Title: PP_1980 Acyl-CoA thioesterase in Pseudomonas putida

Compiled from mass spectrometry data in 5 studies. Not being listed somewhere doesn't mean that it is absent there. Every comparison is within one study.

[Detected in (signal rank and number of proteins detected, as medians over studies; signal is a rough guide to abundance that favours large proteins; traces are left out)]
  cultured cells	rank 1400 of 2200 (5 studies, 1200 to 1600)

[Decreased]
  Pseudomonas putida KT2440 CRISPRi strains engineered for isoprenol production; CRISPRi PP_0368+PP_0751+PP_4189 vs control strain: 3.8× (n=3)
  Pseudomonas putida KT2440 CRISPRi strains engineered for isoprenol production; CRISPRi PP_0812+PP_0813 vs control strain: 3.2× (n=3)